== Mus musculus Ildr2, Immunoglobulin-like domain-containing receptor 2 ==

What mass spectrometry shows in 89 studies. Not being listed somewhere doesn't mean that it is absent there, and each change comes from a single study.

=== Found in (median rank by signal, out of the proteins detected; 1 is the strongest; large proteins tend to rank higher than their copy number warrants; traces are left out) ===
- thalamus | #880 of 8800 (1 study)
- glomerulus | #1400 of 6200 (4 studies, 880 to 1900)
- kidney glomerulus | #2200 of 8800 (1 study)
- olfactory bulb | #1700 of 5200 (2 studies, 1500 to 2000)
- podocytes | #1500 of 3500 (1 study)
- cerebral cortex | #2200 of 5600 (10 studies, middle half 1800 to 2600)
- glomeruli | #2900 of 9700 (1 study)
- frontal cortex | #2200 of 5400 (2 studies, 1800 to 2700)
- prefrontal cortex | #2400 of 5600 (4 studies, 1800 to 3100)
- brain | #2500 of 6000 (22 studies, middle half 2100 to 2800)
- kidney | #3700 of 11000 (1 study)
- striatum | #3200 of 7800 (3 studies, 1400 to 3600)
- GT1-7 cells | #2400 of 4200 (1 study)
- hypothalamus | #3200 of 7100 (3 studies, 2200 to 4500)
- hippocampus | #2800 of 5300 (21 studies, middle half 1900 to 3000)
- dentate gyrus | #2500 of 3800 (2 studies, 1900 to 3200)
- primary neurons | #4200 of 9200 (1 study)
- hippocampal neurons | #4300 of 7300 (2 studies, 3800 to 4800)
- kidney tubules | #4100 of 6600 (1 study)
- retina | #4400 of 7300 (1 study)

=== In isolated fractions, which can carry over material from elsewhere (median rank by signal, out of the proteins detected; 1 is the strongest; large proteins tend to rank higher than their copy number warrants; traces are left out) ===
- striatum, synaptic membranes | #560 of 2400 (1 study)
- forebrain, integral membranes | #550 of 1900 (1 study)
- cerebral cortex, synaptoneurosomes | #1300 of 8600 (1 study)
- prefrontal cortex, synaptic membranes | #880 of 3100 (1 study)
- hippocampus, synaptosomes | #1300 of 5000 (3 studies, 1000 to 1900)
- brain, membranes | #1400 of 4600 (1 study)
- cerebral cortex, synaptosomes | #1700 of 6400 (2 studies, 1200 to 2100)
- brain microvessels, microvascular fragments | #2500 of 9100 (1 study)

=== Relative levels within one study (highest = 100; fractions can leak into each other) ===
- podocytes 100
- brain 100, liver 19, kidney 18
- brain 100, liver 50, kidney 44
- brain 100
- striatum 100, hippocampus 91, frontal cortex 81, septum 73, down to cerebellum 5

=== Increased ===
- brain of C57BL/6J mice; 4 weeks vs 1 week of age: 2.9-fold (n=9)
- liver of male C57BL/6 mice; CCl4 vs olive oil control: 1.5-fold (n=3)
- mouse embryonic fibroblast (MEF) cells; osmotic stress (sucrose 450 mosm/L, 24 h) vs control medium, both mock transfected: 3.8-fold (n=5)
- mouse embryonic fibroblast (MEF) cells; osmotic stress (sucrose 450 mosm/L, 24 h) vs control medium, both Bpgm knockdown: 7.4-fold (n=5)

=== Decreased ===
- synaptic membrane fraction from striatum of mice; glutamatergic neuron-specific Fbxo7 knockout vs wild type: 1.5-fold (n=3)

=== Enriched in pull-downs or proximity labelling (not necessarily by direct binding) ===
- streptavidin pull-downs of biotinylated proteins from mouse cortical neurons; PSD95 turboID vs cytosolic turboID: 17-fold (n=2)
- streptavidin pull-downs of biotinylated proteins from mouse cortical neurons; PSD95 turboID vs no turboID: quantified only in PSD95 turboID (n=2)
- BioID streptavidin pull-downs from cultured mouse cortical neurons; PSD95 BioID pull-down vs luciferase BioID control: 2.2-fold (n=3)
- biotinylated proteins captured from hippocampal CA1 pyramidal neurons of mice; PSD95 intrabody-TurboID vs control TurboID, wild-type mice, 1 month: 6.8-fold (n=4)
- biotinylated proteins captured from hippocampal CA1 pyramidal neurons of mice; PSD95 intrabody-TurboID vs control TurboID, AppNL-G-F mice, 1 month: 6-fold (n=4)
- biotinylated proteins captured from hippocampal CA1 pyramidal neurons of mice; PSD95 intrabody-TurboID vs control TurboID, wild-type mice, 6 months: 6.4-fold (n=4)
- biotinylated proteins captured from hippocampal CA1 pyramidal neurons of mice; PSD95 intrabody-TurboID vs control TurboID, AppNL-G-F mice, 6 months: 6.8-fold (n=4); this study has 3 more such comparisons
- streptavidin pull-downs from somatosensory cortex of Tlx3-Cre mice (layer 5 IT neurons); PSD-targeted TurboID vs no TurboID: quantified only in Tlx3 PSD (n=2)
- streptavidin pull-downs from somatosensory cortex of Tlx3-Cre mice (layer 5 IT neurons); PSD-targeted TurboID vs cytoplasmic TurboID: 16-fold (n=3)
- streptavidin pull-downs from somatosensory cortex of Sim1-Cre mice (layer 5 PT neurons); PSD-targeted TurboID vs no TurboID: quantified only in Sim1 PSD (n=2)
- streptavidin pull-downs from somatosensory cortex of Sim1-Cre mice (layer 5 PT neurons); PSD-targeted TurboID vs cytoplasmic TurboID: 13-fold (n=3)

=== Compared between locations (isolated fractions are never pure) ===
- Mus musculus synaptic membranes; cerebellum vs hippocampus, males: 9.4-fold lower (n=4)
- Mus musculus; cerebellum vs frontal cortex: 16-fold lower (n=8)
- Mus musculus; kidney vs brain: 5.6-fold lower (n=2)
- Mus musculus; kidney vs brain: 2.3-fold lower (n=2)
- Mus musculus; liver vs brain: 5.3-fold lower (n=2)
- Mus musculus; liver vs brain: 2-fold lower (n=2)
- Mus musculus; podocytes vs endothelial cells: quantified only in podocyte (n=5)

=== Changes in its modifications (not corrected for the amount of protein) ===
- S414 phosphorylation (B5TVM2): cortex of 4-6 week-old mice; TrkC D240A;D242A knock-in vs wild type: 1.4-fold higher (n=4)
- S414 phosphorylation (B5TVM2): cultured hippocampal neurons from mouse embryos (DIV21); high KCl (56 mM, 5 min) vs low KCl (5.6 mM, 5 min): 1.9-fold lower (n=4)
- S414+S418 phosphorylation (B5TVM2): cortex of 4-6 week-old mice; TrkC D240A;D242A knock-in vs wild type: 1.6-fold higher (n=4)
- S418 phosphorylation (B5TVM2): cultured hippocampal neurons from mouse embryos (DIV21); high KCl (56 mM, 5 min) vs low KCl (5.6 mM, 5 min): 1.7-fold lower (n=4)
- S424 phosphorylation (B5TVM2): cultured hippocampal neurons from mouse embryos (DIV21); high KCl (56 mM, 5 min) vs low KCl (5.6 mM, 5 min): 3.3-fold lower (n=4)
- S469 phosphorylation (B5TVM2): cultured hippocampal neurons from mouse embryos (DIV21); high KCl (56 mM, 5 min) vs low KCl (5.6 mM, 5 min): 2-fold lower (n=4)
- S511 phosphorylation (B5TVM2): hippocampus of 4-week-old mice; TrkC D240A;D242A knock-in vs wild type: 1.4-fold higher (n=4)
- S511 phosphorylation (B5TVM2): mouse NMuMG mammary epithelial cells stably expressing the indicated construct; Fgfr2 lacking exon 18 overexpression vs GFP: 2.1-fold lower (n=4)
- S511 phosphorylation (B5TVM2): mouse NMuMG mammary epithelial cells stably expressing the indicated construct; Fgfr2 lacking exon 18 vs full-length Fgfr2: 1.8-fold lower (n=4)
- S558 phosphorylation (B5TVM2): cultured hippocampal neurons from mouse embryos (DIV21); high KCl (56 mM, 5 min) vs low KCl (5.6 mM, 5 min): 4.1-fold lower (n=4)
- S633 phosphorylation (B5TVM2): cultured hippocampal neurons from mouse embryos (DIV21); high KCl (56 mM, 5 min) vs low KCl (5.6 mM, 5 min): 1.8-fold lower (n=4)
- S633+S638 phosphorylation (B5TVM2): cortex of 4-6 week-old mice; TrkC D240A;D242A knock-in vs wild type: 1.5-fold higher (n=4)
- S633+S638 phosphorylation (B5TVM2): hippocampus of 4-week-old mice; TrkC D240A;D242A knock-in vs wild type: 1.4-fold higher (n=4)
- S638 phosphorylation (B5TVM2): cultured primary cortical neurons from mouse embryos, transduced with lentivirus; Slk shRNA knockdown vs control lentivirus: 1.4-fold lower (n=5)
- S638 phosphorylation (B5TVM2): cultured hippocampal neurons from mouse embryos (DIV21); high KCl (56 mM, 5 min) vs low KCl (5.6 mM, 5 min): 2-fold lower (n=4)
- T532 phosphorylation (B5TVM2): cultured hippocampal neurons from mouse embryos (DIV21); high KCl (56 mM, 5 min) vs low KCl (5.6 mM, 5 min): 3.1-fold lower (n=4)
- T565 phosphorylation (B5TVM2): cultured hippocampal neurons from mouse embryos (DIV21); high KCl (56 mM, 5 min) vs low KCl (5.6 mM, 5 min): 2.8-fold lower (n=4)
- Y328 phosphotyrosine (B5TVM2): mouse NMuMG mammary epithelial cells stably expressing the indicated construct; Fgfr2 lacking exon 18 vs full-length Fgfr2: 1.9-fold lower (n=3)
- Y580 phosphotyrosine (B5TVM2): mouse NMuMG mammary epithelial cells stably expressing the indicated construct; Fgfr2 lacking exon 18 vs full-length Fgfr2: 2-fold lower (n=3)